Large ribosomal subunit protein uL1m (A0A0D9QX21) in Chlorocebus sabaeus

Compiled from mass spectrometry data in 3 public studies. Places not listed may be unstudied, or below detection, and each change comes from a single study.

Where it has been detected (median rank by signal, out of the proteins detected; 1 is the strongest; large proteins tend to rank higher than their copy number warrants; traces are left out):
- COS-7 cells | #2300 of 7900 (1 study)
- Vero E6 cells (Chlorocebus sabaeus with Severe acute respiratory syndrome coronavirus 2) | #2600 of 5300 (2 studies, 2200 to 2900)
- Vero E6 cells | #3100 of 6100 (1 study)